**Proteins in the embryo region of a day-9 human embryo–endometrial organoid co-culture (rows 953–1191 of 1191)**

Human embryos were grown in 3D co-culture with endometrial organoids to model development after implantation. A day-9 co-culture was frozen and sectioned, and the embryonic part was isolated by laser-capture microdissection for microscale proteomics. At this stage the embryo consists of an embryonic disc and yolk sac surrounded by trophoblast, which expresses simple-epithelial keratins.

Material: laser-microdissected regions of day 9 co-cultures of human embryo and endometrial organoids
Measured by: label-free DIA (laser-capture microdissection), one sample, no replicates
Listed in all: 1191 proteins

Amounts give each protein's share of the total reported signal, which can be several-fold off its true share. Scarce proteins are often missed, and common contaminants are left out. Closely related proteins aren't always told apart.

| Rank | Gene name | Name | Share (%) |
| --- | --- | --- | --- |
| 953 | ATP5F1C | ATP synthase F(1) complex subunit gamma, mitochondrial | 0.015 |
| 954 | SNW1 | SNW domain-containing protein 1 | 0.015 |
| 955 | RPS24 | Small ribosomal subunit protein eS24 | 0.015 |
| 956 | CSRP1 | Cysteine and glycine-rich protein 1 | 0.015 |
| 957 | DLD | Dihydrolipoyl dehydrogenase, mitochondrial | 0.015 |
| 958 | MRPL12 | Large ribosomal subunit protein bL12m | 0.015 |
| 959 | ESD | S-formylglutathione hydrolase | 0.015 |
| 960 | PRMT1 | Protein arginine N-methyltransferase 1 | 0.014 |
| 961 | DMKN | Dermokine | 0.014 |
| 962 | GNAI2 | Guanine nucleotide-binding protein G(i) subunit alpha-2 | 0.014 |
| 963 | ATP5PD | ATP synthase peripheral stalk subunit d, mitochondrial | 0.014 |
| 964 | PAFAH1B3 | Platelet-activating factor acetylhydrolase IB subunit alpha1 | 0.014 |
| 965 | LGALS3BP | Galectin-3-binding protein | 0.014 |
| 966 | TTLL12 | Tubulin--tyrosine ligase-like protein 12 | 0.014 |
| 967 | IDH2 | Isocitrate dehydrogenase [NADP], mitochondrial | 0.014 |
| 968 | HUWE1 | E3 ubiquitin-protein ligase HUWE1 | 0.014 |
| 969 | TCL1A | T-cell leukemia/lymphoma protein 1A | 0.014 |
| 970 | BAG3 | BAG family molecular chaperone regulator 3 | 0.014 |
| 971 | NDUFS3 | NADH dehydrogenase [ubiquinone] iron-sulfur protein 3, mitochondrial | 0.014 |
| 972 | GMPPB | Mannose-1-phosphate guanylyltransferase catalytic subunit beta | 0.014 |
| 973 | UFL1 | E3 UFM1-protein ligase 1 | 0.014 |
| 974 | YTHDF2 | YTH domain-containing family protein 2 | 0.014 |
| 975 | RHOC | Rho-related GTP-binding protein RhoC | 0.014 |
| 976 | PARK7 | Parkinson disease protein 7 | 0.014 |
| 977 | PGRMC1 | Membrane-associated progesterone receptor component 1 | 0.014 |
| 978 | TMOD3 | Tropomodulin-3 | 0.014 |
| 979 | MAN2A1 | Alpha-mannosidase 2 | 0.014 |
| 980 | MTDH | Protein LYRIC | 0.014 |
| 981 | PSMD8 | 26S proteasome non-ATPase regulatory subunit 8 | 0.014 |
| 982 | LMO7 | LIM domain only protein 7 | 0.014 |
| 983 | CDK11B/CDK11A | Cyclin-dependent kinase 11B | 0.014 |
| 984 | PPL | Periplakin | 0.014 |
| 985 | RANBP2 | E3 SUMO-protein ligase RanBP2 | 0.014 |
| 986 | HEXB | Beta-hexosaminidase subunit beta | 0.014 |
| 987 | LRP1 | Prolow-density lipoprotein receptor-related protein 1 | 0.014 |
| 988 | HADHB | Trifunctional enzyme subunit beta, mitochondrial | 0.014 |
| 989 | MFSD10 | Major facilitator superfamily domain-containing protein 10 | 0.014 |
| 990 | XRN2 | 5'-3' exoribonuclease 2 | 0.014 |
| 991 | MAP2K1 | Dual specificity mitogen-activated protein kinase kinase 1 | 0.014 |
| 992 | TBL2 | Transducin beta-like protein 2 | 0.014 |
| 993 | PELP1 | Proline-, glutamic acid- and leucine-rich protein 1 | 0.014 |
| 994 | MAT2A | S-adenosylmethionine synthase isoform type-2 | 0.013 |
| 995 | TPD52L2 | Tumor protein D54 | 0.013 |
| 996 | DDX23 | Probable ATP-dependent RNA helicase DDX23 | 0.013 |
| 997 | TWF1 | Twinfilin-1 | 0.013 |
| 998 | TRIM71 | E3 ubiquitin-protein ligase TRIM71 | 0.013 |
| 999 | DPM1 | Dolichol-phosphate mannosyltransferase subunit 1 | 0.013 |
| 1000 | LAMA3 | Laminin subunit alpha-3 | 0.013 |
| 1001 | EIF2A | Eukaryotic translation initiation factor 2A | 0.013 |
| 1002 | DNPEP | Aspartyl aminopeptidase | 0.013 |
| 1003 | CLINT1 | Clathrin interactor 1 | 0.013 |
| 1004 | MTCH2 | Mitochondrial carrier homolog 2 | 0.013 |
| 1005 | IQGAP2 | Ras GTPase-activating-like protein IQGAP2 | 0.013 |
| 1006 | CTH | Cystathionine gamma-lyase | 0.013 |
| 1007 | DAG1 | Dystroglycan 1 | 0.013 |
| 1008 | CLUH | Clustered mitochondria protein homolog | 0.013 |
| 1009 | SACM1L | Phosphatidylinositol-3-phosphatase SAC1 | 0.013 |
| 1010 | ITGA2 | Integrin alpha-2 | 0.013 |
| 1011 | CHMP1B | Charged multivesicular body protein 1b | 0.013 |
| 1012 | POF1B | Protein POF1B | 0.013 |
| 1013 | ARFGAP1 | ADP-ribosylation factor GTPase-activating protein 1 | 0.013 |
| 1014 | AIFM1 | Apoptosis-inducing factor 1, mitochondrial | 0.013 |
| 1015 | ITGA3 | Integrin alpha-3 | 0.013 |
| 1016 | SERPINA12 | Serpin A12 | 0.013 |
| 1017 | RAP2C | Ras-related protein Rap-2c | 0.013 |
| 1018 | CDK2 | Cyclin-dependent kinase 2 | 0.013 |
| 1019 | ABCF2 | ATP-binding cassette sub-family F member 2 | 0.013 |
| 1020 | PDIA5 | Protein disulfide-isomerase A5 | 0.012 |
| 1021 | BAG6 | Large proline-rich protein BAG6 | 0.012 |
| 1022 | LRBA | Lipopolysaccharide-responsive and beige-like anchor protein | 0.012 |
| 1023 | GNA11 | Guanine nucleotide-binding protein subunit alpha-11 | 0.012 |
| 1024 | GEMIN5 | Gem-associated protein 5 | 0.012 |
| 1025 | PLOD3 | Multifunctional procollagen lysine hydroxylase and glycosyltransferase LH3 | 0.012 |
| 1026 | LSS | Lanosterol synthase | 0.012 |
| 1027 | ETFB | Electron transfer flavoprotein subunit beta | 0.012 |
| 1028 | COPS6 | COP9 signalosome complex subunit 6 | 0.012 |
| 1029 | MGST3 | Glutathione S-transferase 3, mitochondrial | 0.012 |
| 1030 | IDH3A | Isocitrate dehydrogenase [NAD] subunit alpha, mitochondrial | 0.012 |
| 1031 | PPM1G | Protein phosphatase 1G | 0.012 |
| 1032 | SEC24C | Protein transport protein Sec24C | 0.012 |
| 1033 | PROM1 | Prominin-1 | 0.012 |
| 1034 | FH | Fumarate hydratase, mitochondrial | 0.012 |
| 1035 | PDXDC1 | Pyridoxal-dependent decarboxylase domain-containing protein 1 | 0.012 |
| 1036 | ECH1 | Delta(3,5)-Delta(2,4)-dienoyl-CoA isomerase, mitochondrial | 0.012 |
| 1037 | METAP2 | Methionine aminopeptidase 2 | 0.012 |
| 1038 | LGALS7 | Galectin-7 | 0.012 |
| 1039 | LAMB2 | Laminin subunit beta-2 | 0.011 |
| 1040 | MAT2B | Methionine adenosyltransferase 2 subunit beta | 0.011 |
| 1041 | FAM3C | Protein FAM3C | 0.011 |
| 1042 | HP1BP3 | Heterochromatin protein 1-binding protein 3 | 0.011 |
| 1043 | CBR1 | Carbonyl reductase [NADPH] 1 | 0.011 |
| 1044 | CHMP2A | Charged multivesicular body protein 2a | 0.011 |
| 1045 | ACAA2 | 3-ketoacyl-CoA thiolase, mitochondrial | 0.011 |
| 1046 | HPCAL1 | Hippocalcin-like protein 1 | 0.011 |
| 1047 | ALDH1A1 | Aldehyde dehydrogenase 1A1 | 0.011 |
| 1048 | TMED4 | Transmembrane emp24 domain-containing protein 4 | 0.011 |
| 1049 | PBDC1 | Protein PBDC1 | 0.011 |
| 1050 | ARHGAP1 | Rho GTPase-activating protein 1 | 0.011 |
| 1051 | CEACAM1 | Cell adhesion molecule CEACAM1 | 0.011 |
| 1052 | CNOT1 | CCR4-NOT transcription complex subunit 1 | 0.011 |
| 1053 | ITGAV | Integrin alpha-V | 0.011 |
| 1054 | USP5 | Ubiquitin carboxyl-terminal hydrolase 5 | 0.011 |
| 1055 | TOP2B | DNA topoisomerase 2-beta | 0.011 |
| 1056 | PRKAR1A | cAMP-dependent protein kinase type I-alpha regulatory subunit | 0.011 |
| 1057 | PALLD | Palladin | 0.011 |
| 1058 | PYGB | Glycogen phosphorylase, brain form | 0.011 |
| 1059 | SLC1A5 | Neutral amino acid transporter B(0) | 0.011 |
| 1060 | ARFIP1 | Arfaptin-1 | 0.011 |
| 1061 | SERPINB1 | Leukocyte elastase inhibitor | 0.011 |
| 1062 | DYNC1LI2 | Cytoplasmic dynein 1 light intermediate chain 2 | 0.011 |
| 1063 | MARS1 | Methionine--tRNA ligase, cytoplasmic | 0.011 |
| 1064 | EPS8L1 | Epidermal growth factor receptor kinase substrate 8-like protein 1 | 0.011 |
| 1065 | ALDH9A1 | 4-trimethylaminobutyraldehyde dehydrogenase | 0.011 |
| 1066 | IMMT | MICOS complex subunit MIC60 | 0.011 |
| 1067 | TSR1 | Pre-rRNA-processing protein TSR1 homolog | 0.011 |
| 1068 | SF1 | Splicing factor 1 | 0.011 |
| 1069 | ALDOC | Fructose-bisphosphate aldolase C | 0.01 |
| 1070 | ACO1 | Cytoplasmic aconitate hydratase | 0.01 |
| 1071 | CLDN3 | Claudin-3 | 0.01 |
| 1072 | PSME1 | Proteasome activator complex subunit 1 | 0.01 |
| 1073 | ATP6V0D1 | V-type proton ATPase subunit d 1 | 0.01 |
| 1074 | TINAGL1 | Tubulointerstitial nephritis antigen-like | 0.01 |
| 1075 | DKC1 | H/ACA ribonucleoprotein complex subunit DKC1 | 0.01 |
| 1076 | ARF3/ARF1 | ADP-ribosylation factor 3 | 0.01 |
| 1077 | TNFAIP2 | Tumor necrosis factor alpha-induced protein 2 | 0.01 |
| 1078 | SUPT5H | Transcription elongation factor SPT5 | 0.01 |
| 1079 | ZNF185 | Zinc finger protein 185 | 0.01 |
| 1080 | NSDHL | Sterol-4-alpha-carboxylate 3-dehydrogenase, decarboxylating | 0.0099 |
| 1081 | AGL | Glycogen debranching enzyme | 0.0099 |
| 1082 | TUBB3 | Tubulin beta-3 chain | 0.0099 |
| 1083 | LEMD2 | LEM domain-containing protein 2 | 0.0098 |
| 1084 | LRRFIP1 | Leucine-rich repeat flightless-interacting protein 1 | 0.0097 |
| 1085 | GAPVD1 | GTPase-activating protein and VPS9 domain-containing protein 1 | 0.0097 |
| 1086 | POLR2A | DNA-directed RNA polymerase II subunit RPB1 | 0.0097 |
| 1087 | PPP1R12A | Protein phosphatase 1 regulatory subunit 12A | 0.0096 |
| 1088 | LPCAT1 | Lysophosphatidylcholine acyltransferase 1 | 0.0095 |
| 1089 | CYC1 | Cytochrome c1, heme protein, mitochondrial | 0.0095 |
| 1090 | SDHA | Succinate dehydrogenase [ubiquinone] flavoprotein subunit, mitochondrial | 0.0094 |
| 1091 | UPF1 | Regulator of nonsense transcripts 1 | 0.0094 |
| 1092 | ASRGL1 | Isoaspartyl peptidase/L-asparaginase | 0.0094 |
| 1093 | CD59 | CD59 glycoprotein | 0.0094 |
| 1094 | PAK2 | Serine/threonine-protein kinase PAK 2 | 0.0094 |
| 1095 | UMPS | Uridine 5'-monophosphate synthase | 0.0093 |
| 1096 | SPAG9 | C-Jun-amino-terminal kinase-interacting protein 4 | 0.0093 |
| 1097 | HADHA | Trifunctional enzyme subunit alpha, mitochondrial | 0.0093 |
| 1098 | ECE1 | Endothelin-converting enzyme 1 | 0.0093 |
| 1099 | PAWR | PRKC apoptosis WT1 regulator protein | 0.0092 |
| 1100 | PLIN3 | Perilipin-3 | 0.0091 |
| 1101 | DIAPH1 | Protein diaphanous homolog 1 | 0.0091 |
| 1102 | PDCD6 | Programmed cell death protein 6 | 0.0091 |
| 1103 | ATP2B4 | Plasma membrane calcium-transporting ATPase 4 | 0.009 |
| 1104 | PLAA | Phospholipase A-2-activating protein | 0.009 |
| 1105 | ALOXE3 | Hydroperoxide isomerase ALOXE3 | 0.0089 |
| 1106 | TPD52 | Tumor protein D52 | 0.0089 |
| 1107 | SHMT1 | Serine hydroxymethyltransferase, cytosolic | 0.0088 |
| 1108 | SEMA4C | Semaphorin-4C | 0.0088 |
| 1109 | FARSB | Phenylalanine--tRNA ligase beta subunit | 0.0087 |
| 1110 | ERLIN1 | Erlin-1 | 0.0087 |
| 1111 | PSAT1 | Phosphoserine aminotransferase | 0.0087 |
| 1112 | USP14 | Ubiquitin carboxyl-terminal hydrolase 14 | 0.0086 |
| 1113 | CAPS | Calcyphosin | 0.0086 |
| 1114 | AP3B1 | AP-3 complex subunit beta-1 | 0.0086 |
| 1115 | NUMA1 | Nuclear mitotic apparatus protein 1 | 0.0085 |
| 1116 | ERGIC3 | Endoplasmic reticulum-Golgi intermediate compartment protein 3 | 0.0085 |
| 1117 | UBR4 | E3 ubiquitin-protein ligase UBR4 | 0.0085 |
| 1118 | SARS1 | Serine--tRNA ligase, cytoplasmic | 0.0084 |
| 1119 | GMDS | GDP-mannose 4,6 dehydratase | 0.0083 |
| 1120 | FLII | Protein flightless-1 homolog | 0.0083 |
| 1121 | SRPRB | Signal recognition particle receptor subunit beta | 0.0083 |
| 1122 | APP | Amyloid-beta precursor protein | 0.0082 |
| 1123 | ACO2 | Aconitate hydratase, mitochondrial | 0.0082 |
| 1124 | AIMP1 | Aminoacyl tRNA synthase complex-interacting multifunctional protein 1 | 0.0082 |
| 1125 | FAH | Fumarylacetoacetase | 0.0081 |
| 1126 | CAPG | Macrophage-capping protein | 0.0081 |
| 1127 | GDA | Guanine deaminase | 0.0081 |
| 1128 | SORD | Sorbitol dehydrogenase | 0.0079 |
| 1129 | CORO2A | Coronin-2A | 0.0079 |
| 1130 | NUP35 | Nucleoporin NUP35 | 0.0078 |
| 1131 | SMARCA4 | SWI/SNF-related matrix-associated actin-dependent regulator of chromatin subfamily A member 4 | 0.0078 |
| 1132 | SEC63 | Translocation protein SEC63 homolog | 0.0077 |
| 1133 | BLVRB | Flavin reductase (NADPH) | 0.0077 |
| 1134 | UGGT1 | UDP-glucose:glycoprotein glucosyltransferase 1 | 0.0077 |
| 1135 | NPLOC4 | Nuclear protein localization protein 4 homolog | 0.0076 |
| 1136 | PPP2R5E | Serine/threonine-protein phosphatase 2A 56 kDa regulatory subunit epsilon isoform | 0.0076 |
| 1137 | CYCS | Cytochrome c | 0.0075 |
| 1138 | ADK | Adenosine kinase | 0.0073 |
| 1139 | CD44 | CD44 antigen | 0.0073 |
| 1140 | NNT | NAD(P) transhydrogenase, mitochondrial | 0.0073 |
| 1141 | OGDH | 2-oxoglutarate dehydrogenase complex component E1 | 0.0072 |
| 1142 | AP1M2 | AP-1 complex subunit mu-2 | 0.0072 |
| 1143 | RNPEP | Aminopeptidase B | 0.007 |
| 1144 | PITPNB | Phosphatidylinositol transfer protein beta isoform | 0.007 |
| 1145 | LAMA5 | Laminin subunit alpha-5 | 0.0069 |
| 1146 | EML2 | Echinoderm microtubule-associated protein-like 2 | 0.0069 |
| 1147 | STK24 | Serine/threonine-protein kinase 24 | 0.0069 |
| 1148 | SEC23B | Protein transport protein Sec23B | 0.0068 |
| 1149 | S100A16 | Protein S100-A16 | 0.0068 |
| 1150 | MAP1S | Microtubule-associated protein 1S | 0.0068 |
| 1151 | TOR1AIP1 | Torsin-1A-interacting protein 1 | 0.0068 |
| 1152 | GLUD1/GLUD2 | Glutamate dehydrogenase 1, mitochondrial | 0.0068 |
| 1153 | RTN4 | Reticulon-4 | 0.0067 |
| 1154 | SYAP1 | Synapse-associated protein 1 | 0.0067 |
| 1155 | MANF | Mesencephalic astrocyte-derived neurotrophic factor | 0.0066 |
| 1156 | CADM1 | Cell adhesion molecule 1 | 0.0064 |
| 1157 | LONP1 | Lon protease homolog, mitochondrial | 0.0064 |
| 1158 | NXF1 | Nuclear RNA export factor 1 | 0.0063 |
| 1159 | ERGIC1 | Endoplasmic reticulum-Golgi intermediate compartment protein 1 | 0.0063 |
| 1160 | SON | Protein SON | 0.0063 |
| 1161 | ENO2 | Gamma-enolase | 0.0062 |
| 1162 | SAP30BP | SAP30-binding protein | 0.0061 |
| 1163 | YOD1 | Ubiquitin thioesterase OTU1 | 0.0061 |
| 1164 | SCP2 | Sterol carrier protein 2 | 0.006 |
| 1165 | AKR7A2 | Aflatoxin B1 aldehyde reductase member 2 | 0.006 |
| 1166 | QPCTL | Glutaminyl-peptide cyclotransferase-like protein | 0.0059 |
| 1167 | RBM26 | RNA-binding protein 26 | 0.0057 |
| 1168 | BLVRA | Biliverdin reductase A | 0.0056 |
| 1169 | SGPL1 | Sphingosine-1-phosphate lyase 1 | 0.0056 |
| 1170 | USP9X | Ubiquitin carboxyl-terminal hydrolase 9X | 0.0055 |
| 1171 | ALDH7A1 | Alpha-aminoadipic semialdehyde dehydrogenase | 0.0054 |
| 1172 | ALDH3A2 | Aldehyde dehydrogenase family 3 member A2 | 0.0053 |
| 1173 | PRPF4 | U4/U6 small nuclear ribonucleoprotein Prp4 | 0.005 |
| 1174 | SERPINA4 | Kallistatin | 0.005 |
| 1175 | PRKAG1 | 5'-AMP-activated protein kinase subunit gamma-1 | 0.0049 |
| 1176 | H1-10 | Histone H1.10 | 0.0047 |
| 1177 | NEU2 | Sialidase-2 | 0.0045 |
| 1178 | NQO1 | NAD(P)H dehydrogenase [quinone] 1 | 0.0044 |
| 1179 | DECR1 | 2,4-dienoyl-CoA reductase [(3E)-enoyl-CoA-producing], mitochondrial | 0.0044 |
| 1180 | SLC34A2 | Sodium-dependent phosphate transport protein 2B | 0.0043 |
| 1181 | CYB5R2 | NADH-cytochrome b5 reductase 2 | 0.0042 |
| 1182 | ACBD3 | Golgi resident protein GCP60 | 0.0041 |
| 1183 | XPNPEP1 | Xaa-Pro aminopeptidase 1 | 0.0041 |
| 1184 | IARS2 | Isoleucine--tRNA ligase, mitochondrial | 0.004 |
| 1185 | PRKRA | Interferon-inducible double-stranded RNA-dependent protein kinase activator A | 0.004 |
| 1186 | AKAP12 | A-kinase anchor protein 12 | 0.0039 |
| 1187 | GOLGA2 | Golgin subfamily A member 2 | 0.0039 |
| 1188 | COL18A1 | Collagen alpha-1(XVIII) chain | 0.0037 |
| 1189 | PBXIP1 | Pre-B-cell leukemia transcription factor-interacting protein 1 | 0.0035 |
| 1190 | HAL | Histidine ammonia-lyase | 0.003 |
| 1191 | GLG1 | Golgi apparatus protein 1 | 0.0015 |